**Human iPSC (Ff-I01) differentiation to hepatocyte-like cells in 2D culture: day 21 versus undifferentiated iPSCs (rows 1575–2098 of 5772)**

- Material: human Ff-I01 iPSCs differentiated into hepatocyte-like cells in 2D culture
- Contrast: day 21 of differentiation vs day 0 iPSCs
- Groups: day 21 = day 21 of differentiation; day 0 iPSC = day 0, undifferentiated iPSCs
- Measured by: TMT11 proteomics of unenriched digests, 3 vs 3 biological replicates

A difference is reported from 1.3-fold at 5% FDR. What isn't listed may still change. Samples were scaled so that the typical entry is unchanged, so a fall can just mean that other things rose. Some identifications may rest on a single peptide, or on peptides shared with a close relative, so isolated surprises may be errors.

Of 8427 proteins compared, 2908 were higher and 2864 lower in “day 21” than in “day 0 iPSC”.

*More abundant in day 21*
gene	fold	replicates_agreeing
OS9	6-fold	3/3
IQGAP2	6-fold	3/3
PARP4	6-fold	3/3
CDC42EP3	6-fold	3/3
TMEM167A	6-fold	3/3
SLC25A3	6-fold	3/3
PTTG1IP	6-fold	3/3
FAM20C	6-fold	3/3
SRPRB	6-fold	3/3
TMEM33	6-fold	3/3
LPIN1	6-fold	3/3
NDST1	6-fold	3/3
ETFB	5.9-fold	3/3
LAMP1	5.9-fold	3/3
CGN	5.9-fold	3/3
TACC1	5.9-fold	3/3
SGSH	5.9-fold	3/3
PDIA4	5.9-fold	3/3
CTSL	5.9-fold	3/3
MGAT4B	5.9-fold	3/3
TM9SF4	5.9-fold	3/3
KALRN	5.9-fold	3/3
EPT1	5.9-fold	3/3
ETFRF1	5.9-fold	3/3
FZD6	5.9-fold	3/3
TMCO1	5.9-fold	3/3
DEPTOR	5.8-fold	3/3
B4GALT7	5.8-fold	3/3
MTHFS	5.8-fold	3/3
FNDC3A	5.8-fold	3/3
GOSR2	5.8-fold	3/3
SERPINF1	5.8-fold	2/2
FNDC3B	5.8-fold	3/3
SH3RF2	5.8-fold	3/3
BIN1	5.8-fold	3/3
BORCS6	5.8-fold	3/3
SOD2	5.8-fold	3/3
FKBP2	5.8-fold	3/3
INF2	5.8-fold	3/3
ATP6V0D2	5.8-fold	3/3
LRRC4B	5.8-fold	3/3
ENTREP3	5.8-fold	2/2
PYCR1	5.8-fold	3/3
GCNT1	5.8-fold	3/3
MPDU1	5.8-fold	3/3
FRZB	5.7-fold	3/3
HTRA2	5.7-fold	3/3
ARHGEF26	5.7-fold	3/3
SERPING1	5.7-fold	3/3
WFS1	5.7-fold	3/3
NAV2	5.7-fold	3/3
GPT2	5.7-fold	3/3
RAB5IF	5.7-fold	3/3
TRIM3	5.7-fold	3/3
PPL	5.6-fold	3/3
DTNA	5.6-fold	3/3
SARDH	5.6-fold	3/3
D2HGDH	5.6-fold	3/3
SLC25A10	5.6-fold	3/3
USE1	5.6-fold	3/3
REEP3	5.6-fold	3/3
CYP1B1	5.6-fold	2/2
ABCB8	5.6-fold	3/3
GCH1	5.6-fold	3/3
ACADVL	5.6-fold	3/3
TDRD7	5.6-fold	3/3
APOOL	5.5-fold	3/3
SLC46A3	5.5-fold	2/2
TMEM115	5.5-fold	3/3
COBL	5.5-fold	3/3
PNPLA8	5.5-fold	3/3
RAB3D	5.5-fold	3/3
MYO1C	5.5-fold	3/3
GALNS	5.5-fold	3/3
LAMA5	5.5-fold	3/3
GOLGA5	5.5-fold	3/3
EPSTI1	5.5-fold	3/3
TMEM63B	5.5-fold	3/3
CD151	5.5-fold	3/3
CALR	5.5-fold	3/3
ECI1	5.5-fold	3/3
PRODH2	5.5-fold	3/3
EEA1	5.5-fold	3/3
GOT2	5.5-fold	3/3
SLC26A11	5.4-fold	3/3
ERMP1	5.4-fold	3/3
ARFGAP3	5.4-fold	2/2
LRRC1	5.4-fold	3/3
CYP51A1	5.4-fold	3/3
TBC1D24	5.4-fold	3/3
OAF	5.4-fold	3/3
PEX16	5.4-fold	3/3
CHCHD7	5.4-fold	3/3
SUCO	5.4-fold	3/3
SERPINI1	5.4-fold	3/3
NUCB1	5.4-fold	3/3
REEP1	5.4-fold	3/3
CIB1	5.4-fold	3/3
MFSD9	5.4-fold	2/2
MAN2C1	5.4-fold	3/3
GALK1	5.4-fold	3/3
AGPAT1	5.4-fold	3/3
CISD1	5.4-fold	3/3
MLEC	5.4-fold	3/3
PET117	5.3-fold	2/2
SLC26A6	5.3-fold	3/3
VKORC1L1	5.3-fold	3/3
RAB11FIP5	5.3-fold	3/3
BAD	5.3-fold	3/3
FNIP1	5.3-fold	2/2
ALG11	5.3-fold	3/3
KCT2	5.3-fold	3/3
CPM	5.3-fold	2/2
AIFM1	5.3-fold	3/3
HLA-C	5.3-fold	3/3
SYS1	5.3-fold	2/2
PAFAH2	5.3-fold	3/3
TMED4	5.3-fold	3/3
LYRM1	5.3-fold	3/3
BPHL	5.3-fold	3/3
TMED10	5.3-fold	3/3
SLC16A10	5.2-fold	2/2
ERLIN1	5.2-fold	3/3
RNASET2	5.2-fold	3/3
ARSB	5.2-fold	3/3
LGALS3BP	5.2-fold	3/3
CSF1	5.2-fold	3/3
ABHD12	5.2-fold	3/3
UTS2	5.2-fold	3/3
ZNF792	5.2-fold	2/2
VAMP3	5.2-fold	3/3
VWA1	5.2-fold	3/3
KIAA2013	5.2-fold	3/3
SPNS1	5.2-fold	3/3
ADHFE1	5.2-fold	2/2
CAPN5	5.2-fold	3/3
ACE	5.2-fold	3/3
PNMA3	5.2-fold	3/3
HSD17B12	5.2-fold	3/3
RAP1B	5.2-fold	3/3
TMEM258	5.2-fold	2/2
MAN2A2	5.2-fold	3/3
C8orf82	5.2-fold	3/3
ALG2	5.2-fold	3/3
GLRX5	5.2-fold	3/3
UNC93B1	5.2-fold	3/3
ANO1	5.1-fold	3/3
ACBD3	5.1-fold	3/3
ELL2	5.1-fold	3/3
PTDSS1	5.1-fold	3/3
MAVS	5.1-fold	3/3
GORASP1	5.1-fold	3/3
PDP1	5.1-fold	3/3
CER1	5.1-fold	3/3
BMP2	5.1-fold	3/3
GOLM1	5.1-fold	3/3
YIPF4	5.1-fold	3/3
UGT3A2	5.1-fold	3/3
RND3	5.1-fold	2/2
MRC2	5.1-fold	3/3
ADPGK	5.1-fold	3/3
MYL4	5.1-fold	3/3
SUN2	5.1-fold	3/3
SRPRA	5.1-fold	3/3
SLC43A1	5.1-fold	3/3
PCYT2	5.1-fold	3/3
LNPEP	5.1-fold	3/3
ARMCX3	5.1-fold	3/3
DNAJB14	5.1-fold	3/3
ATP6AP1	5-fold	3/3
ARHGAP29	5-fold	3/3
FAR1	5-fold	3/3
HTATIP2	5-fold	3/3
VKORC1	5-fold	3/3
ANXA1	5-fold	3/3
GPR89A	5-fold	3/3
DNAJB12	5-fold	3/3
HNF1B	5-fold	3/3
NAGA	5-fold	3/3
REEP5	5-fold	3/3
NDUFAF8	5-fold	3/3
H3BN98	5-fold	3/3
JUP	5-fold	3/3
MAN2A1	5-fold	3/3
CDH2	5-fold	3/3
IDH2	5-fold	3/3
ARHGAP10	5-fold	3/3
RMDN2	5-fold	3/3
ERP29	5-fold	3/3
ACOT8	5-fold	3/3
GXYLT1	5-fold	3/3
CD44	5-fold	3/3
MYO5B	5-fold	3/3
LSS	5-fold	3/3
F11R	5-fold	3/3
CANX	5-fold	3/3
PITRM1	5-fold	3/3
SLC27A4	5-fold	3/3
SQLE	5-fold	3/3
KTN1	5-fold	3/3
CCDC47	4.9-fold	3/3
NAXD	4.9-fold	3/3
PLCH1	4.9-fold	3/3
SARM1	4.9-fold	3/3
S100A10	4.9-fold	3/3
FZD5	4.9-fold	3/3
P3H2	4.9-fold	3/3
SIRPA	4.9-fold	3/3
MACROH2A2	4.9-fold	3/3
HPSE	4.9-fold	3/3
NCLN	4.9-fold	3/3
TACO1	4.9-fold	3/3
DERL2	4.9-fold	3/3
CLCC1	4.9-fold	3/3
PKP3	4.9-fold	3/3
BET1	4.9-fold	3/3
LGALS8	4.9-fold	3/3
GOLGA3	4.9-fold	3/3
CNST	4.9-fold	2/2
MINDY1	4.9-fold	3/3
RAB1A	4.8-fold	3/3
ALAS1	4.8-fold	3/3
SDHB	4.8-fold	3/3
CD99	4.8-fold	3/3
SPATA20	4.8-fold	3/3
LEFTY2	4.8-fold	3/3
YIPF6	4.8-fold	3/3
COPG1	4.8-fold	3/3
CPVL	4.8-fold	3/3
RASSF4	4.8-fold	3/3
ABHD10	4.8-fold	3/3
DPY19L4	4.8-fold	2/2
CTDSP1	4.8-fold	3/3
LRPAP1	4.8-fold	3/3
VAMP8	4.8-fold	3/3
EGFLAM	4.8-fold	3/3
ELMOD2	4.8-fold	3/3
PPP1R14A	4.8-fold	3/3
OSBPL8	4.7-fold	3/3
CYP20A1	4.7-fold	3/3
CDKN1C	4.7-fold	3/3
CLPTM1	4.7-fold	3/3
DLK1	4.7-fold	3/3
C6orf89	4.7-fold	3/3
OLFML3	4.7-fold	3/3
PXMP2	4.7-fold	3/3
CDC42EP1	4.7-fold	3/3
MPST	4.7-fold	3/3
ERO1B	4.7-fold	3/3
SREBF1	4.7-fold	3/3
BPNT2	4.7-fold	3/3
VWCE	4.7-fold	2/2
HERPUD2	4.7-fold	3/3
ARL8A	4.7-fold	3/3
SLIT3	4.7-fold	3/3
EHD1	4.7-fold	3/3
VMP1	4.7-fold	3/3
SLC39A11	4.7-fold	3/3
NDST2	4.7-fold	3/3
PLOD1	4.7-fold	3/3
ANO6	4.6-fold	3/3
PRKAR2A	4.6-fold	3/3

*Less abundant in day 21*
gene	fold	replicates_agreeing
LSM4	3.8-fold	3/3
WDR12	3.8-fold	3/3
BEND3	3.8-fold	3/3
TRAF5	3.8-fold	2/2
GATAD1	3.8-fold	3/3
STYX	3.8-fold	3/3
JRK	3.8-fold	3/3
LAGE3	3.8-fold	3/3
SOX13	3.8-fold	3/3
TLK1	3.8-fold	3/3
SOX12	3.8-fold	2/2
STK38L	3.8-fold	3/3
ZBTB9	3.8-fold	3/3
KNSTRN	3.8-fold	3/3
MTMR14	3.8-fold	3/3
RSRC2	3.8-fold	3/3
CCT8	3.8-fold	3/3
RAD54L2	3.8-fold	3/3
ZHX2	3.8-fold	3/3
FBRSL1	3.8-fold	2/2
EEF1E1	3.8-fold	3/3
GPN3	3.8-fold	3/3
TFCP2	3.8-fold	3/3
DAXX	3.8-fold	3/3
CORO1A	3.8-fold	3/3
SNAPC2	3.8-fold	3/3
DHPS	3.7-fold	3/3
GTF3C6	3.7-fold	3/3
ANKRD40	3.7-fold	3/3
NPM3	3.7-fold	3/3
SUGT1	3.7-fold	3/3
MITD1	3.7-fold	3/3
FRMD4A	3.7-fold	3/3
MEX3C	3.7-fold	3/3
NCAPD3	3.7-fold	3/3
RNF168	3.7-fold	3/3
CASP9	3.7-fold	3/3
VCL	3.7-fold	3/3
C12orf43	3.7-fold	3/3
KIF20B	3.7-fold	3/3
DES	3.7-fold	2/2
USP9Y	3.7-fold	2/2
COPS8	3.7-fold	3/3
NSD1	3.7-fold	3/3
MEX3A	3.7-fold	3/3
YJU2	3.7-fold	3/3
RPIA	3.7-fold	3/3
CTDSPL2	3.7-fold	3/3
CASP2	3.7-fold	3/3
CCDC77	3.7-fold	2/2
ARFGEF3	3.7-fold	3/3
EIF1AD	3.7-fold	3/3
NEDD1	3.7-fold	3/3
C9orf40	3.7-fold	3/3
RAB19	3.7-fold	3/3
BTF3	3.7-fold	3/3
FAM111B	3.7-fold	3/3
ECD	3.6-fold	3/3
TMEM159	3.6-fold	3/3
TLE3	3.6-fold	3/3
CIT	3.6-fold	3/3
ICE1	3.6-fold	3/3
MTMR2	3.6-fold	3/3
GPC4	3.6-fold	3/3
MTA1	3.6-fold	3/3
RAD54B	3.6-fold	3/3
PPP6R3	3.6-fold	3/3
HAUS6	3.6-fold	3/3
CCT2	3.6-fold	3/3
RGS10	3.6-fold	3/3
KIF18B	3.6-fold	2/2
CEP170	3.6-fold	3/3
IRF2BPL	3.6-fold	3/3
SRRM1	3.6-fold	3/3
CACNA2D1	3.6-fold	3/3
DNAJC17	3.5-fold	3/3
CEP83	3.5-fold	3/3
PAPOLA	3.5-fold	3/3
TXLNG	3.5-fold	3/3
RFLNB	3.5-fold	2/2
MSH3	3.5-fold	3/3
UBE2O	3.5-fold	3/3
CASTOR2	3.5-fold	3/3
NOLC1	3.5-fold	3/3
ACTL6A	3.5-fold	3/3
TANGO6	3.5-fold	2/2
GTF2E1	3.5-fold	3/3
TSEN15	3.5-fold	3/3
TELO2	3.5-fold	3/3
NOSIP	3.5-fold	3/3
GSPT2	3.5-fold	3/3
PINX1	3.5-fold	3/3
PCGF2	3.5-fold	3/3
THOC3	3.5-fold	3/3
PAAF1	3.5-fold	3/3
ZNF280D	3.5-fold	3/3
TBCB	3.5-fold	3/3
H7C0C1	3.5-fold	3/3
MEA1	3.5-fold	3/3
NEK1	3.5-fold	2/2
TCEA2	3.5-fold	3/3
NOVA1	3.5-fold	3/3
GATA4	3.5-fold	3/3
GNAZ	3.5-fold	2/2
SMAP	3.5-fold	3/3
GTF3C4	3.5-fold	3/3
PPID	3.4-fold	3/3
DFFA	3.4-fold	3/3
THADA	3.4-fold	3/3
RFC2	3.4-fold	3/3
BCL9	3.4-fold	3/3
DPF2	3.4-fold	3/3
PARN	3.4-fold	3/3
SS18	3.4-fold	3/3
MUTYH	3.4-fold	3/3
CEP97	3.4-fold	3/3
FCF1	3.4-fold	3/3
GSKIP	3.4-fold	3/3
TAF9B	3.4-fold	3/3
POLR1B	3.4-fold	3/3
BRD2	3.4-fold	3/3
MLLT11	3.4-fold	3/3
IFT172	3.4-fold	3/3
PI4KB	3.4-fold	2/2
UBE4B	3.4-fold	3/3
NEK4	3.4-fold	2/2
API5	3.4-fold	3/3
ALF	3.4-fold	3/3
FARSB	3.4-fold	3/3
MMS19	3.4-fold	3/3
JMJD1C	3.4-fold	3/3
ETNK1	3.4-fold	3/3
PSMG1	3.4-fold	3/3
HMBS	3.4-fold	3/3
PPM1D	3.4-fold	3/3
DDX20	3.4-fold	3/3
OTX2	3.4-fold	3/3
CCT4	3.4-fold	3/3
ARPP19	3.4-fold	3/3
DNAJC7	3.4-fold	3/3
FABP7	3.4-fold	3/3
FKBP1B	3.4-fold	3/3
PDCD2L	3.4-fold	3/3
ENSA	3.4-fold	3/3
HSPA14	3.4-fold	3/3
UBR5	3.4-fold	3/3
TRMT5	3.4-fold	3/3
GEMIN7	3.4-fold	3/3
ANKRD28	3.4-fold	3/3
CECR2	3.4-fold	3/3
NSMCE1	3.4-fold	3/3
SLC29A1	3.4-fold	3/3
SINHCAF	3.3-fold	3/3
NIBAN2	3.3-fold	3/3
PANK1	3.3-fold	3/3
MTR	3.3-fold	3/3
SRM	3.3-fold	3/3
CLP1	3.3-fold	3/3
SMARCD1	3.3-fold	3/3
STEEP1	3.3-fold	3/3
PREP	3.3-fold	3/3
TOMM34	3.3-fold	3/3
LANCL1	3.3-fold	3/3
NLRP2	3.3-fold	3/3
STAT5B	3.3-fold	3/3
KLHDC4	3.3-fold	3/3
ARID4B	3.3-fold	3/3
NAA20	3.3-fold	3/3
ZFP36L2	3.3-fold	3/3
CIP2A	3.3-fold	3/3
AARS1	3.3-fold	3/3
WDCP	3.3-fold	3/3
CTU2	3.3-fold	3/3
PPM1B	3.3-fold	3/3
CARMIL2	3.3-fold	3/3
HDDC2	3.3-fold	3/3
ADA	3.3-fold	3/3
MTF2	3.3-fold	3/3
PSMG2	3.3-fold	3/3
SUMO2	3.3-fold	3/3
TRIM33	3.3-fold	3/3
BACC1	3.3-fold	3/3
SUB1	3.3-fold	3/3
FAM64A	3.3-fold	3/3
AKAP12	3.3-fold	3/3
DPYSL3	3.3-fold	3/3
JADE3	3.3-fold	3/3
DPH2	3.3-fold	3/3
TRIM2	3.3-fold	3/3
PFDN6	3.3-fold	3/3
RFX3	3.3-fold	2/2
ARHGEF40	3.3-fold	3/3
CCT7	3.3-fold	3/3
HSPH1	3.3-fold	3/3
KDM1A	3.3-fold	3/3
IFT140	3.3-fold	3/3
OARD1	3.2-fold	3/3
IRF3	3.2-fold	3/3
TUBB2B	3.2-fold	3/3
EHMT2	3.2-fold	3/3
STRAP	3.2-fold	3/3
DR1	3.2-fold	3/3
NOL11	3.2-fold	3/3
DNAJB6	3.2-fold	3/3
CTC1	3.2-fold	2/2
SBNO1	3.2-fold	3/3
C3orf38	3.2-fold	3/3
HEATR6	3.2-fold	3/3
TLE1	3.2-fold	3/3
NAA10	3.2-fold	3/3
NSMCE2	3.2-fold	3/3
SMYD3	3.2-fold	3/3
WEE1	3.2-fold	3/3
HAUS7	3.2-fold	3/3
ELP5	3.2-fold	3/3
MSANTD3	3.2-fold	3/3
RYBP	3.2-fold	3/3
KHDC4	3.2-fold	3/3
PAN2	3.2-fold	3/3
AHSA1	3.2-fold	3/3
LDHB	3.2-fold	3/3
TCP1	3.2-fold	3/3
BRD7	3.2-fold	3/3
GEMIN6	3.2-fold	3/3
KSR1	3.2-fold	3/3
LOXL2	3.2-fold	3/3
ENO3	3.2-fold	3/3
SMC3	3.2-fold	3/3
SLC25A35	3.2-fold	3/3
UNC119B	3.2-fold	3/3
ARID3B	3.2-fold	3/3
GMEB1	3.2-fold	3/3
CASC3	3.2-fold	3/3
PRMT5	3.2-fold	3/3
FLYWCH2	3.2-fold	3/3
CHAMP1	3.2-fold	3/3
L3MBTL3	3.2-fold	3/3
PCGF6	3.2-fold	3/3
GAPDH	3.2-fold	3/3
GLRX3	3.2-fold	3/3
CCT5	3.2-fold	3/3
HNRNPH3	3.2-fold	3/3
EIF5A	3.2-fold	3/3
DDX6	3.2-fold	3/3
NR6A1	3.1-fold	3/3
PLEKHO2	3.1-fold	3/3
NOTCH1	3.1-fold	2/2
SSNA1	3.1-fold	3/3
UBTF	3.1-fold	3/3
HMCES	3.1-fold	3/3
CEP43	3.1-fold	3/3
CRLF3	3.1-fold	3/3
ZFAND1	3.1-fold	3/3
C9orf78	3.1-fold	3/3
ELP4	3.1-fold	3/3
INA	3.1-fold	3/3
PIBF1	3.1-fold	3/3
WDR77	3.1-fold	3/3
TBCE	3.1-fold	3/3
ZMYM1	3.1-fold	3/3
THOP1	3.1-fold	3/3
C1orf174	3.1-fold	3/3